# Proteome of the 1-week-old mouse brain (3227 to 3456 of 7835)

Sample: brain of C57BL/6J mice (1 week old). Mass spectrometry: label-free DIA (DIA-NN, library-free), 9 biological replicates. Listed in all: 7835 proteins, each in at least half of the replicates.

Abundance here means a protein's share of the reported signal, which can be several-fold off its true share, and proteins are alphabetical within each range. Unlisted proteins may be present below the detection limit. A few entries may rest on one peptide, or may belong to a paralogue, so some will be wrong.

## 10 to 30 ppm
Angio-associated migratory protein (Aamp) [J3QN89]; ATP-binding cassette sub-family F member 3 (Abcf3) [Q8K268]; Monoacylglycerol lipase ABHD6 (Abhd6) [Q8R2Y0]; BRISC complex subunit Abraxas 2 (Abraxas2) [Q3TCJ1]; Acetyl-coenzyme A synthetase 2-like, mitochondrial (Acss1) [Q99NB1]; Adenosine deaminase (Ada) [P03958]; Adhesion G-protein coupled receptor G1 (Adgrg1) [Q8K209]; Adhesion G protein-coupled receptor L2 (Adgrl2) [Q8JZZ7]; Activity-dependent neuroprotector homeobox protein (Adnp) [Q9Z103]; Protein argonaute-1 (Ago1) [Q8CJG1]; Activator of 90 kDa heat shock protein ATPase homolog 2 (Ahsa2) [Q8N9S3]; A-kinase anchor protein 8 (Akap8) [Q9DBR0].
A-kinase anchor protein 9 (Akap9) [Q70FJ1]; 3-alpha-hydroxysteroid dehydrogenase type 1 (Akr1c14) [Q91WT7]; Proline-rich AKT1 substrate 1 (Akt1s1) [Q9D1F4]; Anaphase-promoting complex subunit 1 (Anapc1) [P53995]; Anaphase-promoting complex subunit 4 (Anapc4) [Q91W96]; Angiogenin-4 (Ang4) [Q3TMQ6]; AT-rich interactive domain-containing protein 1B (Arid1b) [E9Q4N7]; Armadillo repeat-containing protein 8 (Armc8) [Q9DBR3]; Armadillo repeat-containing X-linked protein 3 (Armcx3) [Q8BHS6]; Late secretory pathway protein AVL9 homolog (Avl9) [Q80U56]; BAG family molecular chaperone regulator 5 (Bag5) [Q8CI32]; BBSome complex member BBS1 (Bbs1) [Q3V3N7].
BCAS3 microtubule associated cell migration factor (Bcas3) [Q8CCN5]; Serine/threonine-protein kinase B-raf (Braf) [P28028]; Bromodomain-containing protein 4 (Brd4) [Q9ESU6]; BMP/retinoic acid-inducible neural-specific protein 1 (Brinp1) [Q920P3]; Calcium-binding protein 39-like (Cab39l) [Q9DB16]; Voltage-dependent calcium channel subunit alpha-2/delta-3 (Cacna2d3) [Q9Z1L5]; E3 ubiquitin-protein ligase CBL (Cbl) [P22682]; Carbonyl reductase [NADPH] 3 (Cbr3) [Q8K354]; 3-oxoacyl-[acyl-carrier-protein] reductase (Cbr4) [Q91VT4]; Coiled-coil domain-containing protein 50 (Ccdc50) [Q810U5]; Cyclin-Y (Ccny) [Q8BGU5]; CD2 antigen cytoplasmic tail-binding protein 2 (Cd2bp2) [Q9CWK3].
CD44 antigen (Cd44) [P15379]; Cadherin-6 (Cdh6) [P97326]; Ceramide transfer protein (Cert1) [Q9EQG9]; Cingulin-like protein 1 (Cgnl1) [Q6AW69]; DNA helicase (Chd3) [B1AR17]; Secretogranin-1 (Chgb) [P16014]; Chloride intracellular channel protein 3 (Clic3) [Q9D7P7]; UMP-CMP kinase 2, mitochondrial (Cmpk2) [Q3U5Q7]; Metal transporter CNNM3 (Cnnm3) [Q32NY4]; CCR4-NOT transcription complex subunit 2 (Cnot2) [Q8C5L3]; Ciliary neurotrophic factor receptor subunit alpha (Cntfr) [O88507]; COMM domain-containing protein 3 (Commd3) [Q63829].
COMM domain-containing protein 6 (Commd6) [Q3V4B5]; Cytoplasmic polyadenylation element-binding protein 4 (Cpeb4) [Q7TN98]; Copine-1 (Cpne1) [Q8C166]; Cleavage and polyadenylation specificity factor subunit 3 (Cpsf3) [Q9QXK7]; CREB-regulated transcription coactivator 1 (Crtc1) [Q68ED7]; C-terminal-binding protein 2 (Ctbp2) [P56546]; Cholesterol 24-hydroxylase (Cyp46a1) [Q9WVK8]; RIKEN cDNA D430041D05 gene (D430041D05Rik) [A0A2R8VKG2]; Deoxyguanosine kinase, mitochondrial (Dguok) [Q9QX60]; Dehydrogenase/reductase SDR family member 7B (Dhrs7b) [Q99J47]; ATP-dependent DNA/RNA helicase DHX36 (Dhx36) [Q8VHK9]; DnaJ homolog subfamily B member 2 (Dnajb2) [Q9QYI5].
DnaJ homolog subfamily C member 2 (Dnajc2) [P54103]; Dedicator of cytokinesis protein 8 (Dock8) [Q8C147]; tRNA-dihydrouridine(47) synthase [NAD(P)(+)]-like (Dus3l) [Q91XI1]; Polycomb protein EED (Eed) [Q921E6]; EH domain-containing protein 4 (Ehd4) [Q9EQP2]; Engulfment and cell motility protein 1 (Elmo1) [Q8BPU7]; Engulfment and cell motility protein 2 (Elmo2) [Q8BHL5]; Very long chain fatty acid elongase 5 (Elovl5) [Q8BHI7]; ER membrane protein complex subunit 10 (Emc10) [Q3TAS6]; Ephrin type-A receptor 5 (Epha5) [Q60629]; Ephrin type-B receptor 1 (Ephb1) [Q8CBF3]; Epidermal growth factor receptor kinase substrate 8 (Eps8) [Q08509].
Exocyst complex component 6B (Exoc6b) [A6H5Z3]; Exosome complex exonuclease RRP42 (Exosc7) [Q9D0M0]; Exostosin-like 2 (Extl2) [Q9ES89]; Fatty-acid amide hydrolase 1 (Faah) [O08914]; Protein FAM168A (Fam168a) [Q8BGZ2]; F-box only protein 3 (Fbxo3) [Q9DC63]; FK506-binding protein 15 (Fkbp15) [Q6P9Q6]; Ketosamine-3-kinase (Fn3krp) [Q8K274]; FUN14 domain-containing protein 2 (Fundc2) [Q9D6K8]; UAP56-interacting factor (Fyttd1) [Q91Z49]; N-acetylgalactosamine kinase (Galk2) [Q68FH4]; GRIP and coiled-coil domain-containing protein 1 (Gcc1) [Q9D4H2].
Gem-associated protein 5 (Gemin5) [Q8BX17]; GDNF family receptor alpha-1 (Gfra1) [P97785]; ADP-ribosylation factor-binding protein GGA3 (Gga3) [Q8BMI3]; Growth hormone-inducible transmembrane protein (Ghitm) [Q91VC9]; Glycerol kinase (Gk) [Q64516]; Golgin subfamily A member 4 (Golga4) [Q91VW5]; Vesicle transport protein GOT1B (Golt1b) [Q9CR60]; Golgi-associated PDZ and coiled-coil motif-containing protein (Gopc) [Q8BH60]; Golgi reassembly-stacking protein 1 (Gorasp1) [Q91X51]; G-patch domain and KOW motifs-containing protein (Gpkow) [Q56A08]; Glutamate receptor 3 (Gria3) [Q9Z2W9]; Gasdermin-E (Gsdme) [Q9Z2D3].
Potassium/sodium hyperpolarization-activated cyclic nucleotide-gated channel 2 (Hcn2) [O88703]; 3-hydroxyisobutyryl-CoA hydrolase, mitochondrial (Hibch) [Q8QZS1]; Homeodomain-interacting protein kinase 3 (Hipk3) [Q9ERH7]; (3R)-3-hydroxyacyl-CoA dehydrogenase (Hsd17b8) [P50171]; Huntingtin-interacting protein K (Hypk) [Q9CR41]; Interferon-induced transmembrane protein 3 (Ifitm3) [Q9CQW9]; Immunoglobulin heavy constant gamma 2B (Ighg2b) [P01867]; Scaffold protein ILK (Ilk) [O55222]; Isochorismatase domain-containing protein 2A (Isoc2a) [P85094]; Kinesin-like protein KIF19 (Kif19) [Q99PT9]; La-related protein 4B (Larp4b) [Q6A0A2]; Protein LBH (Lbh) [Q9CX60].
Leucine-rich glioma-inactivated protein 1 (Lgi1) [Q9JIA1]; Phospholysine phosphohistidine inorganic pyrophosphate phosphatase (Lhpp) [Q9D7I5]; Lon protease homolog 2, peroxisomal (Lonp2) [Q9DBN5]; Leucine-rich repeat-containing protein 38 (Lrrc38) [A2VDH3]; Volume-regulated anion channel subunit LRRC8A (Lrrc8a) [Q80WG5]; Protein LSM14 homolog B (Lsm14b) [Q8CGC4]; Putative RNA-binding protein Luc7-like 1 (Luc7l) [Q9CYI4]; Serine/threonine-protein kinase MARK1 (Mark1) [Q8VHJ5]; Methylcrotonoyl-CoA carboxylase subunit alpha, mitochondrial (Mccc1) [Q99MR8]; DNA replication licensing factor MCM4 (Mcm4) [P49717]; Melanoma inhibitory activity protein 2 (Mia2) [Q91ZV0]; Membrane protein MLC1 (Mlc1) [Q8VHK5].
Methylmalonyl-CoA mutase, mitochondrial (Mmut) [P16332]; MOB kinase activator 1B (Mob1b/Mob1a) [Q8BPB0]; Methylthioribose-1-phosphate isomerase (Mri1) [Q9CQT1]; Large ribosomal subunit protein bL21m (Mrpl21) [Q9D1N9]; Large ribosomal subunit protein uL23m (Mrpl23) [O35972]; Large ribosomal subunit protein mL50 (Mrpl50) [Q8VDT9]; Small ribosomal subunit protein mS40 (Mrps18b) [Q99N84]; E3 ubiquitin-protein ligase MYCBP2 (Mycbp2) [Q7TPH6]; Myosin light chain 6B (Myl6b) [Q8CI43]; Nuclear distribution protein nudE-like 1 (Ndel1) [Q9ERR1]; NADH dehydrogenase [ubiquinone] 1 alpha subcomplex assembly factor 3 (Ndufaf3) [Q9JKL4]; Nucleoside diphosphate kinase 3 (Nme3) [Q9WV85].
Nucleolar protein 16 (Nop16) [Q9CPT5]; U8 snoRNA-decapping enzyme (Nudt16) [Q6P3D0]; ADP-sugar pyrophosphatase (Nudt5) [Q9JKX6]; Nuclear pore complex protein Nup98-Nup96 (Nup98) [Q6PFD9]; Osteoclast-stimulating factor 1 (Ostf1) [Q62422]; Phosphofurin acidic cluster sorting protein 2 (Pacs2) [Q3V3Q7]; Protein kinase C and casein kinase substrate in neurons protein 2 (Pacsin2) [Q9WVE8]; Protocadherin 9 (Pcdh9) [F8VPK8]; Programmed cell death protein 4 (Pdcd4) [Q61823]; 3',5'-cyclic-AMP phosphodiesterase 4D (Pde4d) [Q01063]; Protein pelota homolog (Pelo) [Q80X73]; Proenkephalin-A (Penk) [P22005].
Peroxisomal membrane protein PEX14 (Pex14) [Q9R0A0]; Phosphatase and actin regulator 1 (Phactr1) [Q2M3X8]; Membrane-associated phosphatidylinositol transfer protein 2 (Pitpnm2) [Q6ZPQ6]; Presequence protease, mitochondrial (Pitrm1) [Q8K411]; Cytosolic phospholipase A2 epsilon (Pla2g4e) [Q50L42]; 1-phosphatidylinositol 4,5-bisphosphate phosphodiesterase epsilon-1 (Plce1) [Q8K4S1]; Phospholipid phosphatase-related protein type 5 (Plppr5) [Q8BJ52]; DNA-directed RNA polymerase II subunit RPB1 (Polr2a) [P08775]; Peptidyl-prolyl cis-trans isomerase F, mitochondrial (Ppif) [Q99KR7]; Protein phosphatase inhibitor 2 (Ppp1r2) [Q9DCL8]; Nuclear inhibitor of protein phosphatase 1 (Ppp1r8) [Q8R3G1]; Serine/threonine-protein phosphatase 4 regulatory subunit 1 (Ppp4r1) [Q8K2V1].
Serine/threonine-protein phosphatase 6 regulatory subunit 1 (Ppp6r1) [Q7TSI3]; 5'-AMP-activated protein kinase catalytic subunit alpha-1 (Prkaa1) [Q5EG47]; PH and SEC7 domain-containing protein 2 (Psd2) [Q6P1I6]; Prostaglandin reductase 1 (Ptgr1) [Q91YR9]; Pumilio homolog 2 (Pum2) [Q80U58]; Rab11 family-interacting protein 5 (Rab11fip5) [Q8R361]; Ras-related protein Rab-30 (Rab30) [Q923S9]; Rab3 GTPase-activating protein catalytic subunit (Rab3gap1) [Q80UJ7]; Rab5 GDP/GTP exchange factor (Rabgef1) [Q9JM13]; RAF proto-oncogene serine/threonine-protein kinase (Raf1) [Q99N57]; RNA-binding Raly-like protein (Ralyl) [Q8BTF8]; RNA guanine-N7 methyltransferase activating subunit (Ramac) [Q9CQY2].
RNA-binding protein 10 (Rbm10) [Q99KG3]; RNA-binding protein 26 (Rbm26) [Q6NZN0]; Calcipressin-1 (Rcan1) [Q9JHG6]; Regulator of G-protein signaling 17 (Rgs17) [Q9QZB0]; Mitochondrial Rho GTPase 2 (Rhot2) [Q8JZN7]; RAB7A-interacting MON1-CCZ1 complex subunit 1 (Rimoc1) [Q8BR90]; Rho family-interacting cell polarization regulator 1 (Ripor1) [Q68FE6]; Replication protein A 70 kDa DNA-binding subunit (Rpa1) [Q8VEE4]; Ribosomal protein S6 kinase beta-1 (Rps6kb1) [Q8BSK8]; RNA polymerase-associated protein RTF1 homolog (Rtf1) [A2AQ19]; RUN and FYVE domain-containing protein 1 (Rufy1) [Q8BIJ7]; U4/U6.U5 tri-snRNP-associated protein 1 (Sart1) [Q9Z315].
Protein transport protein Sec16A (Sec16a) [E9QAT4]; Protein transport protein Sec23B (Sec23b) [Q9D662]; Protein transport protein Sec24A (Sec24a) [Q3U2P1]; Nucleoporin SEH1 (Seh1l) [Q8R2U0]; SH3 domain-containing kinase-binding protein 1 (Sh3kbp1) [Q8R550]; SH3 and multiple ankyrin repeat domains protein 1 (Shank1) [D3YZU1]; Solute carrier family 13 member 1 (Slc13a1) [Q9JHI4]; Mitochondrial adenyl nucleotide antiporter SLC25A23 (Slc25a23) [Q6GQS1]; Mitochondrial adenyl nucleotide antiporter SLC25A25 (Slc25a25) [A2ASZ8]; Long-chain fatty acid transport protein 5 (Slc27a5) [Q4LDG0]; Electroneutral sodium bicarbonate exchanger 1 (Slc4a8) [Q8JZR6]; Asc-type amino acid transporter 1 (Slc7a10) [P63115].
SAFB-like transcription modulator (Sltm) [Q8CH25]; Small integral membrane protein 20 (Smim20) [D3Z7Q2]; Beta-2-syntrophin (Sntb2) [Q61235]; VPS10 domain-containing receptor SorCS2 (Sorcs2) [Q9EPR5]; SPRY domain-containing protein 4 (Spryd4) [Q91WK1]; Signal recognition particle receptor subunit alpha (Srpra) [Q9DBG7]; Single-stranded DNA-binding protein 2 (Ssbp2) [Q9CYZ8]; Syntaxin-16 (Stx16) [Q8BVI5]; Succinate--CoA ligase [GDP-forming] subunit beta, mitochondrial (Suclg2) [Q9Z2I8]; Synaptic vesicle 2-related protein (Svop) [Q8BFT9]; Nesprin-1 (Syne1) [Q6ZWR6]; Synaptotagmin-3 (Syt3) [O35681].
Trace amine-associated receptor 5 (Taar5) [Q5QD14]; Serine/threonine-protein kinase TAO2 (Taok2) [Q6ZQ29]; Tectonin beta-propeller repeat-containing protein 1 (Tecpr1) [Q80VP0]; THO complex subunit 3 (Thoc3) [Q8VE80]; Thrombospondin type-1 domain-containing protein 7A (Thsd7a) [Q69ZU6]; Mitochondrial import inner membrane translocase subunit Tim17-B (Timm17b) [Q9Z0V7]; Transducin-like enhancer protein 3 (Tle3) [Q08122]; Transmembrane protein 132A (Tmem132a) [Q922P8]; Transmembrane protein 178B (Tmem178b) [A0A5F8MQ13]; Transmembrane protein 230 (Tmem230) [Q8CIB6]; Transmembrane protein 50B (Tmem50b) [Q9D1X9]; Thiopurine S-methyltransferase (Tpmt) [O55060].
Tripartite motif-containing protein 46 (Trim46) [Q7TNM2]; TSC22 domain family protein 3 (Tsc22d3) [Q9Z2S7]; Tetratricopeptide repeat protein 19, mitochondrial (Ttc19) [Q8CC21]; Tetratricopeptide repeat protein 9A (Ttc9) [Q3V038]; Ubiquitin-associated protein 2 (Ubap2) [Q91VX2]; Ubiquitin-like protein 7 (Ubl7) [Q91W67]; Uroporphyrinogen decarboxylase (Urod) [P70697]; Ubiquitin carboxyl-terminal hydrolase 39 (Usp39) [Q3TIX9]; Vascular cell adhesion protein 1 (Vcam1) [P29533]; Vacuolar protein sorting-associated protein 26C (Vps26c) [O35075]; Protein YIF1B (Yif1b) [Q9CX30]; YTH domain-containing family protein 1 (Ythdf1) [P59326].
Zinc finger MIZ domain-containing protein 1 (Zmiz1) [Q6P1E1]; Zinc finger protein 638 (Znf638) [Q61464].